ruvb-2 RuvB-like 2 in Caenorhabditis elegans

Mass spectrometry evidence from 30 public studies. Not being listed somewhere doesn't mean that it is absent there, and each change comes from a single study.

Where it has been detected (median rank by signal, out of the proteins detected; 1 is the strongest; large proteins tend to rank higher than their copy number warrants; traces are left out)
young adult | #500 of 4900 (3 studies, 440 to 880)
embryo | #440 of 1900 (1 study)
whole animal | #780 of 4700 (4 studies, 600 to 1300)
gonad | #620 of 2500 (1 study)
whole body | #1000 of 5100 (8 studies, middle half 870 to 1300)
L4 larva | #1100 of 6000 (1 study)
whole organism | #930 of 4100 (6 studies, 800 to 1600)
larva | #890 of 3300 (1 study)
germline | #500 of 720 (1 study)
gravid adult | #1300 of 3400 (1 study)
adult worm | #1100 of 2100 (1 study)
dauer larva | #1400 of 3100 (1 study)

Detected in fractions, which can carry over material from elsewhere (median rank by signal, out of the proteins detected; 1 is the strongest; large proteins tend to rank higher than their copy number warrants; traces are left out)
whole-animal lysate, insoluble fraction | #500 of 2700 (1 study)
whole animal, polysomes | #750 of 2900 (1 study)
whole-animal lysate, soluble fraction | #940 of 4000 (1 study)
whole animal, insoluble fraction | #930 of 3900 (1 study)
L4 larva, mitochondria | #1200 of 5900 (1 study)

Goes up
adult day 10 vs adult day 5, in single whole adult Caenorhabditis elegans worms: 1.6x (n=10)
L3 larvae (exiting dauer) vs dauer larvae, in whole daf-2(e1370) mutant Caenorhabditis elegans larvae: 2.8x (n=3)

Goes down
daf-2(e1370) vs wild type, both at day 15 of adulthood, in whole adult C. elegans worms: 2x (n=4)

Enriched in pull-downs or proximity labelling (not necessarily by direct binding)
Hsp16.2 pull-down vs pre-immune serum control, at 20 °C, in antiserum co-immunoprecipitations from lysate of mixed-stage Caenorhabditis elegans worms: 3.9x (n=3)
TurboID::NPP-14 pull-down vs TurboID::PIE-1 3'UTR control, in TurboID proximity-labelling pull-downs from adult Caenorhabditis elegans: 3x (n=3)

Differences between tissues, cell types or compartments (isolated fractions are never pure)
gonad vs intestine, single-worm tissue, in Caenorhabditis elegans: 7.4x higher (n=6)
gonad vs intestine, tissue pooled from five worms, in Caenorhabditis elegans: 3.5x higher (n=4)